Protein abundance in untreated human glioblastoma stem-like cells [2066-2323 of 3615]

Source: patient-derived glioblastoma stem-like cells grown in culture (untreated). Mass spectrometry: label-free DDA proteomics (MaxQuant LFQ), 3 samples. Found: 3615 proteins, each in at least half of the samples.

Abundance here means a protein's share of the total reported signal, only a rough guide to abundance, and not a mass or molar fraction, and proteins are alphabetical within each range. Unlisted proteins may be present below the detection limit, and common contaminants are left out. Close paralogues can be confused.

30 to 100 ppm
AAAS (Aladin)
AATF (Protein AATF)
ABCB6 (ATP-binding cassette sub-family B member 6)
ACBD3 (Golgi resident protein GCP60)
ADO (2-aminoethanethiol dioxygenase)
AHNAK (Neuroblast differentiation-associated protein AHNAK)
AK4 (Adenylate kinase 4, mitochondrial)
AK6 (Adenylate kinase isoenzyme 6)
AKAP13 (A-kinase anchor protein 13)
ALDH1L1 (Cytosolic 10-formyltetrahydrofolate dehydrogenase)
AP3D1 (AP-3 complex subunit delta-1)
APOD (Apolipoprotein D)
AQR (RNA helicase aquarius)
ARFGAP2 (ADP-ribosylation factor GTPase-activating protein 2)
ARFIP1 (Arfaptin-1)
ARHGAP17 (Rho GTPase-activating protein 17)
ARL6IP4 (ADP-ribosylation factor-like protein 6-interacting protein 4)
ARMCX2 (Armadillo repeat-containing X-linked protein 2)
ASF1A (Histone chaperone ASF1A)
ASH2L (Set1/Ash2 histone methyltransferase complex subunit ASH2)
ATP2B1 (Plasma membrane calcium-transporting ATPase 1)
ATP6AP2 (Renin receptor)
BABAM1 (BRISC and BRCA1-A complex member 1)
BABAM2 (BRISC and BRCA1-A complex member 2)
BAX (Apoptosis regulator BAX)
BCHE (Cholinesterase)
BCL2L13 (Bcl-2-like protein 13)
BMS1 (Ribosome biogenesis protein BMS1 homolog)
BRD2 (Bromodomain-containing protein 2)
BRD4 (Bromodomain-containing protein 4)
BYSL (Bystin)
C11orf54 (Ester hydrolase C11orf54)
CA14 (Carbonic anhydrase 14)
CAMSAP2 (Calmodulin-regulated spectrin-associated protein 2)
CAPNS1 (Calpain small subunit 1)
CASP2 (Caspase-2)
CASP3 (Caspase-3)
CBFB (Core-binding factor subunit beta)
CD81 (CD81 antigen)
CDC73 (Parafibromin)
CDK5 (Cyclin-dependent kinase 5)
CDS2 (Phosphatidate cytidylyltransferase 2)
CELF1 (CUGBP Elav-like family member 1)
CFAP298 (Cilia- and flagella-associated protein 298)
CFDP1 (Craniofacial development protein 1)
CHAC2 (Glutathione-specific gamma-glutamylcyclotransferase 2)
CHTOP (Chromatin target of PRMT1 protein)
CIAO1 (Probable cytosolic iron-sulfur protein assembly protein CIAO1)
CLTB (Clathrin light chain B)
CMSS1 (Protein CMSS1)
CNOT1 (CCR4-NOT transcription complex subunit 1)
CNOT9 (CCR4-NOT transcription complex subunit 9)
CNPY3 (Protein canopy homolog 3)
COASY (Bifunctional coenzyme A synthase)
COMMD9 (COMM domain-containing protein 9)
COX7A2L (Cytochrome c oxidase subunit 7A2-like, mitochondrial)
CPSF4 (Cleavage and polyadenylation specificity factor subunit 4)
CPSF7 (Cleavage and polyadenylation specificity factor subunit 7)
CREB1 (Cyclic AMP-responsive element-binding protein 1)
CRIP2 (Cysteine-rich protein 2)
CRYZL1 (Quinone oxidoreductase-like protein 1)
CSTF2T (Cleavage stimulation factor subunit 2 tau variant)
CTR9 (RNA polymerase-associated protein CTR9 homolog)
CUL1 (Cullin-1)
CUX1 (Homeobox protein cut-like 1)
CWC15 (Spliceosome-associated protein CWC15 homolog)
DCAF7 (DDB1- and CUL4-associated factor 7)
DCPS (m7GpppX diphosphatase)
DCTN4 (Dynactin subunit 4)
DDA1 (DET1- and DDB1-associated protein 1)
DDX24 (ATP-dependent RNA helicase DDX24)
DDX52 (Probable ATP-dependent RNA helicase DDX52)
DERL1 (Derlin-1)
DNAAF5 (Dynein axonemal assembly factor 5)
DNM3 (Dynamin-3)
DPYSL4 (Dihydropyrimidinase-related protein 4)
DUSP3 (Dual specificity protein phosphatase 3)
ECHDC1 (Ethylmalonyl-CoA decarboxylase)
EFHD2 (EF-hand domain-containing protein D2)
EIF2B1 (Translation initiation factor eIF2B subunit alpha)
EMC2 (ER membrane protein complex subunit 2)
EPDR1 (Mammalian ependymin-related protein 1)
ETFDH (Electron transfer flavoprotein-ubiquinone oxidoreductase, mitochondrial)
EXOSC6 (Exosome complex component MTR3)
FASTKD2 (FAST kinase domain-containing protein 2, mitochondrial)
FLCN (Folliculin)
FRG1 (Protein FRG1)
FTO (Alpha-ketoglutarate-dependent dioxygenase FTO)
FXR2 (RNA-binding protein FXR2)
GABARAPL2 (Gamma-aminobutyric acid receptor-associated protein-like 2)
GALNT2 (Polypeptide N-acetylgalactosaminyltransferase 2)
GEMIN5 (Gem-associated protein 5)
GGPS1 (Geranylgeranyl pyrophosphate synthase)
GINS3 (DNA replication complex GINS protein PSF3)
GINS4 (DNA replication complex GINS protein SLD5)
GLDC (Glycine dehydrogenase (decarboxylating), mitochondrial)
GLUL (Glutamine synthetase)
GNAS (Guanine nucleotide-binding protein G(s) subunit alpha isoforms XLas)
GNE (Bifunctional UDP-N-acetylglucosamine 2-epimerase/N-acetylmannosamine kinase)
GPHN (Gephyrin)
GTF2A2 (Transcription initiation factor IIA subunit 2)
GTF2F1 (General transcription factor IIF subunit 1)
HBS1L (HBS1-like protein)
HDDC2 (5'-deoxynucleotidase HDDC2)
HDHD2 (Haloacid dehalogenase-like hydrolase domain-containing protein 2)
HGH1 (Protein HGH1 homolog)
HGS (Hepatocyte growth factor-regulated tyrosine kinase substrate)
HIP1 (Huntingtin-interacting protein 1)
HLA-C (HLA class I histocompatibility antigen, C alpha chain)
HSPA14 (Heat shock 70 kDa protein 14)
IDE (Insulin-degrading enzyme)
IDH3B (Isocitrate dehydrogenase [NAD] subunit beta, mitochondrial)
IDH3G (Isocitrate dehydrogenase [NAD] subunit gamma, mitochondrial)
IGF2R (Cation-independent mannose-6-phosphate receptor)
IPO11 (Importin-11)
IRF2BP2 (Interferon regulatory factor 2-binding protein 2)
ITGB1 (Integrin beta-1)
JAGN1 (Protein jagunal homolog 1)
KGD4 (Alpha-ketoglutarate dehydrogenase component 4)
KIF13A (Kinesin-like protein KIF13A)
KRR1 (KRR1 small subunit processome component homolog)
KYAT3 (Kynurenine--oxoglutarate transaminase 3)
LANCL2 (LanC-like protein 2)
LRPAP1 (Alpha-2-macroglobulin receptor-associated protein)
LRRC40 (Leucine-rich repeat-containing protein 40)
LRWD1 (Leucine-rich repeat and WD repeat-containing protein 1)
LUC7L (Putative RNA-binding protein Luc7-like 1)
LYRM7 (Complex III assembly factor LYRM7)
MCMBP (Mini-chromosome maintenance complex-binding protein)
MCTS1/MCTS2 (Malignant T-cell-amplified sequence 1)
METTL3 (N(6)-adenosine-methyltransferase catalytic subunit METTL3)
MLEC (Malectin)
MMGT1 (ER membrane protein complex subunit 5)
MORF4L1 (Mortality factor 4-like protein 1)
MRM3 (rRNA methyltransferase 3, mitochondrial)
MRPL11 (Large ribosomal subunit protein uL11m)
MRPL14 (Large ribosomal subunit protein uL14m)
MRPL17 (Large ribosomal subunit protein bL17m)
MRPL2 (Large ribosomal subunit protein uL2m)
MRPL27 (Large ribosomal subunit protein bL27m)
MRPL30 (Large ribosomal subunit protein uL30m)
MRPL48 (Large ribosomal subunit protein mL48)
MRPL54 (Large ribosomal subunit protein mL54)
MRPL9 (Large ribosomal subunit protein bL9m)
MRPS18B (Small ribosomal subunit protein mS40)
MRPS28 (Small ribosomal subunit protein bS1m)
MRPS35 (Small ribosomal subunit protein mS35)
MTR (Methionine synthase)
MVD (Diphosphomevalonate decarboxylase)
MYO6 (Unconventional myosin-VI)
NCOA5 (Nuclear receptor coactivator 5)
NDRG2 (Protein NDRG2)
NDUFB4 (NADH dehydrogenase [ubiquinone] 1 beta subcomplex subunit 4)
NDUFB7 (NADH dehydrogenase [ubiquinone] 1 beta subcomplex subunit 7)
NOL9 (Polynucleotide 5'-hydroxyl-kinase NOL9)
NOP14 (Nucleolar protein 14)
NOSIP (Nitric oxide synthase-interacting protein)
NQO2 (Ribosyldihydronicotinamide dehydrogenase [quinone])
NRBP1 (Nuclear receptor-binding protein)
NUP160 (Nuclear pore complex protein Nup160)
NUP37 (Nucleoporin Nup37)
OGT (UDP-N-acetylglucosamine--peptide N-acetylglucosaminyltransferase 110 kDa subunit)
PDCD4 (Programmed cell death protein 4)
PHAX (Phosphorylated adapter RNA export protein)
PHC2 (Polyhomeotic-like protein 2)
PHF6 (PHD finger protein 6)
PHLDB1 (Pleckstrin homology-like domain family B member 1)
PICALM (Phosphatidylinositol-binding clathrin assembly protein)
PIGS (GPI-anchor transamidase component PIGS)
PLRG1 (Pleiotropic regulator 1)
PODXL (Podocalyxin)
POGLUT3 (Protein O-glucosyltransferase 3)
POLD2 (DNA polymerase delta subunit 2)
POLE4 (DNA polymerase epsilon subunit 4)
POP1 (Ribonucleases P/MRP protein subunit POP1)
PPIG (Peptidyl-prolyl cis-trans isomerase G)
PPIH (Peptidyl-prolyl cis-trans isomerase H)
PPIL4 (Peptidyl-prolyl cis-trans isomerase-like 4)
PPP3R1 (Calcineurin subunit B type 1)
PPP4C (Serine/threonine-protein phosphatase 4 catalytic subunit)
PRCC (Proline-rich protein PRCC)
PRIM1 (DNA primase small subunit)
PRIM2 (DNA primase large subunit)
PRP4K (Serine/threonine-protein kinase PRP4 homolog)
PSMB8 (Proteasome subunit beta type-8)
PSMD9 (26S proteasome non-ATPase regulatory subunit 9)
PSMG1 (Proteasome assembly chaperone 1)
PTGES2 (Prostaglandin E synthase 2)
PTMS (Parathymosin)
PTP4A2/PTP4A1 (Protein tyrosine phosphatase type IVA 2)
PTPN11 (Tyrosine-protein phosphatase non-receptor type 11)
PUS1 (Pseudouridylate synthase 1 homolog)
RAB33A (Ras-related protein Rab-33A)
RALA (Ras-related protein Ral-A)
RBM42 (RNA-binding protein 42)
RECQL (ATP-dependent DNA helicase Q1)
RELA (Transcription factor p65)
RHBDF1 (Inactive rhomboid protein 1)
RIF1 (Telomere-associated protein RIF1)
RIOX2 (Ribosomal oxygenase 2)
RNASEH2C (Ribonuclease H2 subunit C)
RNF214 (RING finger protein 214)
RPAP3 (RNA polymerase II-associated protein 3)
RPRD1A (Regulation of nuclear pre-mRNA domain-containing protein 1A)
RRP8 (Ribosomal RNA-processing protein 8)
SACM1L (Phosphatidylinositol-3-phosphatase SAC1)
SARS2 (Serine--tRNA ligase, mitochondrial)
SCAF8 (SR-related and CTD-associated factor 8)
SDAD1 (Protein SDA1 homolog)
SEC23B (Protein transport protein Sec23B)
SEC24C (Protein transport protein Sec24C)
SEH1L (Nucleoporin SEH1)
SELENOF (Selenoprotein F)
SEPTIN10 (Septin-10)
SEPTIN4 (Septin-4)
SERF2 (Small EDRK-rich factor 2)
SHPK (Sedoheptulokinase)
SLC1A5 (Neutral amino acid transporter B(0))
SLTM (SAFB-like transcription modulator)
SMIM20 (Small integral membrane protein 20)
SNX6 (Sorting nexin-6)
SPG11 (Spatacsin)
SPTLC1 (Serine palmitoyltransferase 1)
SREK1 (Splicing regulatory glutamine/lysine-rich protein 1)
SRPK1 (SRSF protein kinase 1)
STAMBP (STAM-binding protein)
STRN (Striatin)
SURF6 (Surfeit locus protein 6)
SYMPK (Symplekin)
TAP1 (Antigen peptide transporter 1)
TARS2 (Threonine--tRNA ligase, mitochondrial)
TBC1D15 (TBC1 domain family member 15)
TBCD (Tubulin-specific chaperone D)
TBPL1 (TATA box-binding protein-like 1)
THOC6 (THO complex subunit 6)
TIMM10 (Mitochondrial import inner membrane translocase subunit Tim10)
TRAPPC3 (Trafficking protein particle complex subunit 3)
TSG101 (Tumor susceptibility gene 101 protein)
TUBB3 (Tubulin beta-3 chain)
TXLNA (Alpha-taxilin)
UBE2L6 (Ubiquitin/ISG15-conjugating enzyme E2 L6)
UPF1 (Regulator of nonsense transcripts 1)
UTP18 (U3 small nucleolar RNA-associated protein 18 homolog)
UTP6 (U3 small nucleolar RNA-associated protein 6 homolog)
VAT1 (Synaptic vesicle membrane protein VAT-1 homolog)
WASF1 (Actin-binding protein WASF1)
WASHC2C (WASH complex subunit 2C)
WASHC3 (WASH complex subunit 3)
WASL (Actin nucleation-promoting factor WASL)
WDR18 (WD repeat-containing protein 18)
XAB2 (Pre-mRNA-splicing factor SYF1)
YBEY (Endoribonuclease YbeY)
YEATS4 (YEATS domain-containing protein 4)
YKT6 (Synaptobrevin homolog YKT6)
YLPM1 (YLP motif-containing protein 1)
YTHDF3 (YTH domain-containing family protein 3)
ZC3HC1 (Zinc finger C3HC-type protein 1)
ZFYVE26 (Zinc finger FYVE domain-containing protein 26)